**WD repeat-containing protein (PF3D7_1443400) in Plasmodium falciparum**

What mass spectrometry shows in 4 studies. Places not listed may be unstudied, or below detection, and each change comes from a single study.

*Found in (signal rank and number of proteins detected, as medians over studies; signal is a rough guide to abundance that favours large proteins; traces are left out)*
* cultured cells (Plasmodium falciparum with Homo sapiens) — no. 1200 of 2500 (1 study)
* asexual blood stage (Plasmodium falciparum with Homo sapiens) — no. 2300 of 5900 (1 study)
* cultured cells — no. 2000 of 3800 (2 studies, 1800 to 2300)
* gametocytes — no. 2400 of 4300 (1 study)